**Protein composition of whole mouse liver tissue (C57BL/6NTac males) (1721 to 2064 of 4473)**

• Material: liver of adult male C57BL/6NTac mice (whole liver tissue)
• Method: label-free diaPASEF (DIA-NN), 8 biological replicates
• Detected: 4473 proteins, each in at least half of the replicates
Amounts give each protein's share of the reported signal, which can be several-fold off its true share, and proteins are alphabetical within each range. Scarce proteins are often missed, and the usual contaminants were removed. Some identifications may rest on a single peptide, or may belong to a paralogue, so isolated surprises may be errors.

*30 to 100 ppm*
Aacs (Acetoacetyl-CoA synthetase) [Q9D2R0]; Aamdc (Mth938 domain-containing protein) [Q8R0P4]; Aarsd1 (Alanyl-tRNA editing protein Aarsd1) [Q3THG9]; Abcb11 (Bile salt export pump) [Q9QY30]; Abcf1 (ATP-binding cassette sub-family F member 1) [Q6P542]; Abcg2 (Broad substrate specificity ATP-binding cassette transporter ABCG2) [Q7TMS5]; Acacb (Acetyl-CoA carboxylase 2) [E9Q4Z2]; Acadsb (Short/branched chain specific acyl-CoA dehydrogenase, mitochondrial) [Q9DBL1]; Acot13 (Acyl-coenzyme A thioesterase 13) [Q9CQR4]; Acp2 (Lysosomal acid phosphatase) [P24638]; Acsl6 (Long-chain-fatty-acid--CoA ligase 6) [Q91WC3]; Actn1 (Alpha-actinin-1) [Q7TPR4]; Adam17 (Disintegrin and metalloproteinase domain-containing protein 17) [Q9Z0F8]; Adhfe1 (Hydroxyacid-oxoacid transhydrogenase, mitochondrial) [Q8R0N6]; Adprs (ADP-ribosylhydrolase ARH3) [Q8CG72]; Adss2 (Adenylosuccinate synthetase isozyme 2) [P46664]; Afg2a/Katnal2 (ATPase family gene 2 protein homolog A) [Q3UMC0]; Afm (Afamin) [O89020]; Agt (Angiotensinogen) [P11859]; Ahctf1 (Protein ELYS) [Q8CJF7]; Akap12 (A-kinase anchor protein 12) [Q9WTQ5]; Akap13 (A-kinase anchor protein 13) [E9Q394]; Alad (Delta-aminolevulinic acid dehydratase) [P10518]; Ambp (Protein AMBP) [Q07456]; Amfr (E3 ubiquitin-protein ligase AMFR) [Q9R049]; Anapc16 (Anaphase-promoting complex subunit 16) [Q9CPV2]; Angptl3 (Angiopoietin-related protein 3) [Q9R182]; Apool (MICOS complex subunit Mic27) [Q78IK4]; Arfgap1 (ADP-ribosylation factor GTPase-activating protein 1) [Q9EPJ9]; Arl6ip4 (ADP-ribosylation factor-like protein 6-interacting protein 4) [Q9JM93].
Arpc1b (Actin-related protein 2/3 complex subunit 1B) [Q9WV32]; Asap1 (Arf-GAP with SH3 domain, ANK repeat and PH domain-containing protein 1) [Q9QWY8]; Aspdh (Aspartate dehydrogenase domain-containing protein) [Q9DCQ2]; Atad3a (ATPase family AAA domain-containing protein 3A) [Q925I1]; Atg5 (Autophagy protein 5) [Q99J83]; Atp5pb (ATP synthase peripheral stalk subunit b, mitochondrial) [Q9CQQ7]; Atxn2 (Ataxin-2) [O70305]; Azgp1 (Zinc-alpha-2-glycoprotein) [Q64726]; Bad (Bcl2-associated agonist of cell death) [Q61337]; Bbox1 (Gamma-butyrobetaine dioxygenase) [Q924Y0]; Bloc1s2 (Biogenesis of lysosome-related organelles complex 1 subunit 2) [Q9CWG9]; Bola2 (BolA-like protein 2) [Q8BGS2]; Bola3 (BolA-like protein 3) [Q8CEI1]; Borcs5 (BLOC-1-related complex subunit 5) [Q9D920]; Borcs7 (BLOC-1-related complex subunit 7) [Q9CRC6]; C3 (Complement C3) [P01027]; Ca2 (Carbonic anhydrase 2) [P00920]; Ca5a (Carbonic anhydrase 5A, mitochondrial) [P23589]; Cap1 (Adenylyl cyclase-associated protein 1) [P40124]; Capns1 (Calpain small subunit 1) [O88456]; Casc3 (Protein CASC3) [Q8K3W3]; Caskin1 (Caskin-1) [Q6P9K8]; Ccdc91 (Coiled-coil domain-containing protein 91) [Q9D8L5]; Cct2 (T-complex protein 1 subunit beta) [P80314]; Cct3 (T-complex protein 1 subunit gamma) [P80318]; Cct5 (T-complex protein 1 subunit epsilon) [P80316]; Cct6a (T-complex protein 1 subunit zeta) [P80317]; Cd300lg (CMRF35-like molecule 9) [Q1ERP8]; Cd34 (Hematopoietic progenitor cell antigen CD34) [Q64314]; Cd5l (CD5 antigen-like) [Q9QWK4].
Cdc123 (Translation initiation factor eIF2 assembly protein) [Q8CII2]; Cdc37 (Hsp90 co-chaperone Cdc37) [Q61081]; Cdk5rap3 (CDK5 regulatory subunit-associated protein 3) [Q99LM2]; Ceacam2 (Cell adhesion molecule CEACAM2) [Q925P2]; Cep43 (Centrosomal protein 43) [Q66JX5]; Cfi (Complement factor I) [Q61129]; Cggbp1 (CGG triplet repeat-binding protein 1) [Q8BHG9]; Chchd5 (Coiled-coil-helix-coiled-coil-helix domain-containing protein 5) [Q9CQP3]; Chchd7 (Coiled-coil-helix-coiled-coil-helix domain-containing protein 7) [Q8K2Q5]; Chmp6 (Charged multivesicular body protein 6) [P0C0A3]; Clic4 (Chloride intracellular channel protein 4) [Q9QYB1]; Clpp (ATP-dependent Clp protease proteolytic subunit, mitochondrial) [O88696]; Cltc (Clathrin heavy chain 1) [Q68FD5]; Cluh (Clustered mitochondria protein homolog) [Q5SW19]; Coa5 (Cytochrome c oxidase assembly factor 5) [Q99M07]; Col14a1 (Collagen alpha-1(XIV) chain) [Q80X19]; Colec12 (Collectin-12) [Q8K4Q8]; Copa (Coatomer subunit alpha) [Q8CIE6]; Cpn2 (Carboxypeptidase N subunit 2) [Q9DBB9]; Crtc2 (CREB-regulated transcription coactivator 2) [Q3U182]; Csrp1 (Cysteine and glycine-rich protein 1) [P97315]; Ctif (CBP80/20-dependent translation initiation factor) [Q6PEE2]; Ctsf (Cathepsin F) [Q9R013]; Ctss (Cathepsin S) [O70370]; Cwc27 (Spliceosome-associated protein CWC27 homolog) [Q3TKY6]; Cyp2c54 (Cytochrome P450 2C54) [Q6XVG2]; Cyp2d11 (Cytochrome P450 2D11) [P24457]; Cyp4a12b/Cyp4a12a (Cytochrome P450 4A12B) [A2A974]; Cyp4v2 (Cytochrome P450 4V2) [Q9DBW0]; Dbn1 (Drebrin) [Q9QXS6].
Dcxr (L-xylulose reductase) [Q91X52]; Ddi2 (Protein DDI1 homolog 2) [A2ADY9]; Ddx1 (ATP-dependent RNA helicase DDX1) [Q91VR5]; Ddx21 (Nucleolar RNA helicase 2) [Q9JIK5]; Dglucy (D-glutamate cyclase, mitochondrial) [Q8BH86]; Dhrs1 (Dehydrogenase/reductase SDR family member 1) [Q99L04]; Dhrs4 (Dehydrogenase/reductase SDR family member 4) [Q99LB2]; Dnajb9 (DnaJ homolog subfamily B member 9) [Q9QYI6]; Dnajc2 (DnaJ homolog subfamily C member 2) [P54103]; Dnajc24 (DnaJ homolog subfamily C member 24) [Q91ZF0]; Dnajc5 (DnaJ homolog subfamily C member 5) [P60904]; Dnajc9 (DnaJ homolog subfamily C member 9) [Q91WN1]; Dnph1 (5-hydroxymethyl-dUMP N-hydrolase) [Q80VJ3]; Dph3 (Diphthamide biosynthesis protein 3) [Q8K0W9]; Dpyd (Dihydropyrimidine dehydrogenase [NADP(+)]) [Q8CHR6]; Ebp (3-beta-hydroxysteroid-Delta(8),Delta(7)-isomerase) [P70245]; Eif2s1 (Eukaryotic translation initiation factor 2 subunit 1) [Q6ZWX6]; Eif4e (Eukaryotic translation initiation factor 4E) [P63073]; Endog (Endonuclease G, mitochondrial) [O08600]; Entpd1 (Ectonucleoside triphosphate diphosphohydrolase 1) [P55772]; Erbin (Erbin) [Q80TH2]; Esf1 (ESF1 homolog) [Q3V1V3]; F10 (Coagulation factor X) [O88947]; F2 (Prothrombin) [P19221]; Fam32a (Protein FAM32A) [Q9CR80]; Farsb (Phenylalanine--tRNA ligase beta subunit) [Q9WUA2]; Fas (Tumor necrosis factor receptor superfamily member 6) [P25446]; Fhl3 (Four and a half LIM domains protein 3) [Q9R059]; Fkbp9 (Peptidyl-prolyl cis-trans isomerase FKBP9) [Q9Z247]; Flna (Filamin-A) [Q8BTM8].
Fnbp1 (Formin-binding protein 1) [Q80TY0]; Fnbp1l (Formin-binding protein 1-like) [Q8K012]; Fnbp4 (Formin-binding protein 4) [Q6ZQ03]; Folr2 (Folate receptor beta) [Q05685]; Foxo1 (Forkhead box protein O1) [Q9R1E0]; Galns (N-acetylgalactosamine-6-sulfatase) [Q571E4]; Gatad2a (Transcriptional repressor p66 alpha) [Q8CHY6]; Gclm (Glutamate--cysteine ligase regulatory subunit) [O09172]; Gdi1 (Rab GDP dissociation inhibitor alpha) [P50396]; Get3 (ATPase GET3) [O54984]; Gjb1 (Gap junction beta-1 protein) [P28230]; Gk (Glycerol kinase) [Q64516]; Glg1 (Golgi apparatus protein 1) [Q61543]; Gm4952 (Glycine N-acyltransferase-like protein) [Q5FW57]; Golga7 (Golgin subfamily A member 7) [Q91W53]; Gorasp1 (Golgi reassembly-stacking protein 1) [Q91X51]; Gpi (Glucose-6-phosphate isomerase) [P06745]; Grb2 (Growth factor receptor-bound protein 2) [Q60631]; Gstt2 (Glutathione S-transferase theta-2) [Q61133]; Gtf2f1 (General transcription factor IIF subunit 1) [Q3THK3]; Gtf2f2 (General transcription factor IIF subunit 2) [Q8R0A0]; H6pd (GDH/6PGL endoplasmic bifunctional protein) [Q8CFX1]; Hamp (Hepcidin) [Q9EQ21]; Hao1 (2-Hydroxyacid oxidase 1) [Q9WU19]; Hdhd2 (Haloacid dehalogenase-like hydrolase domain-containing protein 2) [Q3UGR5]; Hexb (Beta-hexosaminidase subunit beta) [P20060]; Hgh1 (Protein HGH1 homolog) [Q8C3I8]; Hmgcs1 (Hydroxymethylglutaryl-CoA synthase, cytoplasmic) [Q8JZK9]; Hnf1a (Hepatocyte nuclear factor 1-alpha) [P22361]; Hook2 (Protein Hook homolog 2) [Q7TMK6].
Hras (GTPase HRas) [Q61411]; Hscb (Iron-sulfur cluster co-chaperone protein HscB) [Q8K3A0]; Hsd3b3 (3 beta-hydroxysteroid dehydrogenase/Delta 5-->4-isomerase type 3) [P26150]; Htatsf1 (17S U2 SnRNP complex component HTATSF1) [Q8BGC0]; Ibtk (Inhibitor of Bruton tyrosine kinase) [Q6ZPR6]; Ido2 (Indoleamine 2,3-dioxygenase 2) [Q8R0V5]; Ift20 (Intraflagellar transport protein 20 homolog) [Q61025]; Igfbp2 (Insulin-like growth factor-binding protein 2) [P47877]; Iigp1 (Interferon-inducible GTPase 1) [Q9QZ85]; Impa1 (Inositol monophosphatase 1) [O55023]; Irf2bpl (Probable E3 ubiquitin-protein ligase IRF2BPL) [Q8K3X4]; Isg15 (Ubiquitin-like protein ISG15) [Q64339]; Isoc2a (Isochorismatase domain-containing protein 2A) [P85094]; Itgb2 (Integrin beta-2) [P11835]; Ktn1 (Kinectin) [Q61595]; Kxd1 (KxDL motif-containing protein 1) [Q80XH1]; Kyat1 (Kynurenine--oxoglutarate transaminase 1) [Q8BTY1]; Lad1 (Ladinin-1) [P57016]; Lcat (Phosphatidylcholine-sterol acyltransferase) [P16301]; Lmtk2 (Serine/threonine-protein kinase LMTK2) [Q3TYD6]; Lonp2 (Lon protease homolog 2, peroxisomal) [Q9DBN5]; Lrpprc (Leucine-rich PPR motif-containing protein, mitochondrial) [Q6PB66]; Lsm14a (Protein LSM14 homolog A) [Q8K2F8]; Lsm14b (Protein LSM14 homolog B) [Q8CGC4]; Lsm4 (U6 snRNA-associated Sm-like protein LSm4) [Q9QXA5]; Lsp1 (Lymphocyte-specific protein 1) [P19973]; Luzp1 (Leucine zipper protein 1) [Q8R4U7]; Macroh2a1 (Core histone macro-H2A.1) [Q9QZQ8]; Magi1 (Membrane-associated guanylate kinase, WW and PDZ domain-containing protein 1) [Q6RHR9]; Malsu1 (Mitochondrial assembly of ribosomal large subunit protein 1) [Q9CWV0].
Man2b2 (Epididymis-specific alpha-mannosidase) [O54782]; Map7d1 (MAP7 domain-containing protein 1) [A2AJI0]; Mapre1 (Microtubule-associated protein RP/EB family member 1) [Q61166]; Matr3 (Matrin-3) [Q8K310]; Mbd2 (Methyl-CpG-binding domain protein 2) [Q9Z2E1]; Mbl1 (Mannose-binding protein A) [P39039]; Mcam (Cell surface glycoprotein MUC18) [Q8R2Y2]; Mccc1 (Methylcrotonoyl-CoA carboxylase subunit alpha, mitochondrial) [Q99MR8]; Mecr (Enoyl-[acyl-carrier-protein] reductase, mitochondrial) [Q9DCS3]; Med10 (Mediator of RNA polymerase II transcription subunit 10) [Q9CXU0]; Med19 (Mediator of RNA polymerase II transcription subunit 19) [Q8C1S0]; Med30 (Mediator of RNA polymerase II transcription subunit 30) [Q9CQI9]; Mier1 (Mesoderm induction early response protein 1) [Q5UAK0]; Mrc1 (Macrophage mannose receptor 1) [Q61830]; Mrpl34 (Large ribosomal subunit protein bL34m) [Q99N91]; Mrpl53 (Large ribosomal subunit protein mL53) [Q9D1H8]; Mrpl57 (Large ribosomal subunit protein mL63) [Q9CQF8]; Mtfr1 (Mitochondrial fission regulator 1) [Q99MB2]; Mustn1 (Musculoskeletal embryonic nuclear protein 1) [Q99JI1]; Mvd (Diphosphomevalonate decarboxylase) [Q99JF5]; Ncstn (Nicastrin) [P57716]; Nde1 (Nuclear distribution protein nudE homolog 1) [Q9CZA6]; Ndel1 (Nuclear distribution protein nudE-like 1) [Q9ERR1]; Ndufa13 (NADH dehydrogenase [ubiquinone] 1 alpha subcomplex subunit 13) [Q9ERS2]; Nectin3 (Nectin-3) [Q9JLB9]; Nedd4 (E3 ubiquitin-protein ligase NEDD4) [P46935]; Ngfr (Tumor necrosis factor receptor superfamily member 16) [Q9Z0W1]; Nid2 (Nidogen-2) [O88322]; Nipsnap3b (Protein NipSnap homolog 3B) [Q9CQE1]; Nop2 (28S rRNA (cytosine-C(5))-methyltransferase) [Q922K7].
Nras/Hras (GTPase NRas) [P08556]; Nrbf2 (Nuclear receptor-binding factor 2) [Q8VCQ3]; Nudt9 (ADP-ribose pyrophosphatase, mitochondrial) [Q8BVU5]; Nup214 (Nuclear pore complex protein Nup214) [Q80U93]; Nup58 (Nucleoporin p58/p45) [Q8R332]; Nutf2 (Nuclear transport factor 2) [P61971]; Obi1 (ORC ubiquitin ligase 1) [Q8K2Y0]; Ocln (Occludin) [Q61146]; Orm2/Orm1 (Alpha-1-acid glycoprotein 2) [P07361]; Ostc (Oligosaccharyltransferase complex subunit OSTC) [Q78XF5]; Otud4 (OTU domain-containing protein 4) [B2RRE7]; Pak2 (Serine/threonine-protein kinase PAK 2) [Q8CIN4]; Pals2 (Protein PALS2) [Q9JLB0]; Parg (Poly(ADP-ribose) glycohydrolase) [O88622]; Pdia5 (Protein disulfide-isomerase A5) [Q921X9]; Pdxdc1 (Pyridoxal-dependent decarboxylase domain-containing protein 1) [Q99K01]; Pdxk (Pyridoxal kinase) [Q8K183]; Pdzd11 (PDZ domain-containing protein 11) [Q9CZG9]; Pgd (6-phosphogluconate dehydrogenase, decarboxylating) [Q9DCD0]; Picalm (Phosphatidylinositol-binding clathrin assembly protein) [Q7M6Y3]; Pja1 (E3 ubiquitin-protein ligase Praja-1) [O55176]; Plekha6 (Pleckstrin homology domain-containing family A member 6) [Q7TQG1]; Plekho2 (Pleckstrin homology domain-containing family O member 2) [Q8K124]; Plin5 (Perilipin-5) [Q8BVZ1]; Plp2 (Proteolipid protein 2) [Q9R1Q7]; Plxnb2 (Plexin-B2) [B2RXS4]; Podxl (Podocalyxin) [Q9R0M4]; Ppl (Periplakin) [Q9R269]; Ppp6r1 (Serine/threonine-protein phosphatase 6 regulatory subunit 1) [Q7TSI3]; Prkar1a (cAMP-dependent protein kinase type I-alpha regulatory subunit) [Q9DBC7].
Prox1 (Prospero homeobox protein 1) [P48437]; Psd3 (PH and SEC7 domain-containing protein 3) [Q2PFD7]; Psma4 (Proteasome subunit alpha type-4) [Q9R1P0]; Psma7 (Proteasome subunit alpha type-7) [Q9Z2U0]; Psmc2 (26S proteasome regulatory subunit 7) [P46471]; Psmc5 (26S proteasome regulatory subunit 8) [P62196]; Psmd11 (26S proteasome non-ATPase regulatory subunit 11) [Q8BG32]; Psmd13 (26S proteasome non-ATPase regulatory subunit 13) [Q9WVJ2]; Psmd2 (26S proteasome non-ATPase regulatory subunit 2) [Q8VDM4]; Psmd7 (26S proteasome non-ATPase regulatory subunit 7) [P26516]; Pter (N-acetyltaurine hydrolase) [Q60866]; Ptges2 (Prostaglandin E synthase 2) [Q8BWM0]; Ptk2 (Focal adhesion kinase 1) [P34152]; Pura (Transcriptional activator protein Pur-alpha) [P42669]; Pycr3 (Pyrroline-5-carboxylate reductase 3) [Q9DCC4]; Q6PIU9 (Uncharacterized protein FLJ45252 homolog); Q9CWU4 (UPF0690 protein C1orf52 homolog); Rab5a (Ras-related protein Rab-5A) [Q9CQD1]; Rab5c (Ras-related protein Rab-5C) [P35278]; Rabl6 (Rab-like protein 6) [Q5U3K5]; Ran (GTP-binding nuclear protein Ran) [P62827]; Rbm33 (RNA-binding protein 33) [Q9CXK9]; Rbm42 (RNA-binding protein 42) [Q91V81]; Rbms1 (RNA-binding motif, single-stranded-interacting protein 1) [Q91W59]; Rbp4 (Retinol-binding protein 4) [Q00724]; Rbpms2/Rbpms (RNA-binding protein with multiple splicing 2) [Q8VC52]; Rex1bd (Required for excision 1-B domain-containing protein) [Q9CYZ6]; Rmdn2 (Regulator of microtubule dynamics protein 2) [Q8BSE0]; Rnf181 (E3 ubiquitin-protein ligase RNF181) [Q9CY62]; Rpl14 (Large ribosomal subunit protein eL14) [Q9CR57].
Rpl21 (Large ribosomal subunit protein eL21) [O09167]; Rpl30 (Large ribosomal subunit protein eL30) [P62889]; Rpl36a (Large ribosomal subunit protein eL42) [P83882]; Rprd1b (Regulation of nuclear pre-mRNA domain-containing protein 1B) [Q9CSU0]; Rps15a (Small ribosomal subunit protein uS8) [P62245]; Rps2 (Small ribosomal subunit protein uS5) [P25444]; Rps8 (Small ribosomal subunit protein eS8) [P62242]; Rrp1 (Ribosomal RNA processing protein 1 homolog A) [P56183]; Rrp15 (RRP15-like protein) [Q9CYX7]; S100a8 (Protein S100-A8) [P27005]; Sash1 (SAM and SH3 domain-containing protein 1) [P59808]; Scaf8 (SR-related and CTD-associated factor 8) [Q6DID3]; Scrib (Protein scribble homolog) [Q80U72]; Sec23a (Protein transport protein Sec23A) [Q01405]; Sec63 (Translocation protein SEC63 homolog) [Q8VHE0]; Serpina6 (Corticosteroid-binding globulin) [Q06770]; Sf3a1 (Splicing factor 3A subunit 1) [Q8K4Z5]; Sfr1 (Swi5-dependent recombination DNA repair protein 1 homolog) [Q8BP27]; Sfxn1 (Sideroflexin-1) [Q99JR1]; Shroom1 (Protein Shroom1) [Q5SX79]; Shroom2 (Protein Shroom2) [A2ALU4]; Siglec1 (Sialoadhesin) [Q62230]; Slc44a2 (Choline transporter-like protein 2) [Q8BY89]; Slco1a4/Slco1a1 (Solute carrier organic anion transporter family member 1A4) [Q9EP96]; Smoc1 (SPARC-related modular calcium-binding protein 1) [Q8BLY1]; Sntb1 (Beta-1-syntrophin) [Q99L88]; Snx15 (Sorting nexin-15) [Q91WE1]; Snx18 (Sorting nexin-18) [Q91ZR2]; Spcs2 (Signal peptidase complex subunit 2) [Q9CYN2]; Spcs3 (Signal peptidase complex subunit 3) [Q6ZWQ7].
Sptbn1 (Spectrin beta chain, non-erythrocytic 1) [Q62261]; Sqstm1 (Sequestosome-1) [Q64337]; Srm (Spermidine synthase) [Q64674]; Srprb (Signal recognition particle receptor subunit beta) [P47758]; Srsf6 (Serine/arginine-rich splicing factor 6) [Q3TWW8]; Stim1 (Stromal interaction molecule 1) [P70302]; Strn4 (Striatin-4) [P58404]; Stt3a (Dolichyl-diphosphooligosaccharide--protein glycosyltransferase subunit STT3A) [P46978]; Supt6h (Transcription elongation factor SPT6) [Q62383]; Surf6 (Surfeit locus protein 6) [P70279]; Syf2 (Pre-mRNA-splicing factor SYF2) [Q9D198]; Tacc2 (Transforming acidic coiled-coil-containing protein 2) [Q9JJG0]; Taf9 (Transcription initiation factor TFIID subunit 9) [Q8VI33]; Tagln (Transgelin) [P37804]; Tax1bp3 (Tax1-binding protein 3) [Q9DBG9]; Tex264 (Testis-expressed protein 264 homolog) [E9Q137]; Tfpi (Tissue factor pathway inhibitor) [O54819]; Tmed4 (Transmembrane emp24 domain-containing protein 4) [Q8R1V4]; Tmx1 (Thioredoxin-related transmembrane protein 1) [Q8VBT0]; Tomm20 (Mitochondrial import receptor subunit TOM20 homolog) [Q9DCC8]; Top1 (DNA topoisomerase 1) [Q04750]; Trip10 (Cdc42-interacting protein 4) [Q8CJ53]; Ttc39c (Tetratricopeptide repeat protein 39C) [Q8VE09]; Tubb6 (Tubulin beta-6 chain) [Q922F4]; Txnrd1 (Thioredoxin reductase 1, cytoplasmic) [Q9JMH6]; U2af2 (Splicing factor U2AF 65 kDa subunit) [P26369]; Ube2i (SUMO-conjugating enzyme UBC9) [P63280]; Ube2m (NEDD8-conjugating enzyme Ubc12) [P61082]; Upf1 (Regulator of nonsense transcripts 1) [Q9EPU0]; Urod (Uroporphyrinogen decarboxylase) [P70697].
Vcam1 (Vascular cell adhesion protein 1) [P29533]; Vcpip1 (Deubiquitinating protein VCPIP1) [Q8CDG3]; Vdac2 (Non-selective voltage-gated ion channel VDAC2) [Q60930]; Vps37a (Vacuolar protein sorting-associated protein 37A) [Q8CHS8]; Vps4a (Vacuolar protein sorting-associated protein 4A) [Q8VEJ9]; Vti1a (Vesicle transport through interaction with t-SNAREs homolog 1A) [O89116]; Wnk1 (Serine/threonine-protein kinase WNK1) [P83741]; Wtap (Pre-mRNA-splicing regulator WTAP) [Q9ER69]; Yars1 (Tyrosine--tRNA ligase, cytoplasmic) [Q91WQ3]; Ywhae (14-3-3 protein epsilon) [P62259]; Yy1 (Transcriptional repressor protein YY1) [Q00899]; Zdhhc5 (Palmitoyltransferase ZDHHC5) [Q8VDZ4]; Zfp91 (E3 ubiquitin-protein ligase ZFP91) [Q62511]; Znf148 (Zinc finger protein 148) [Q61624].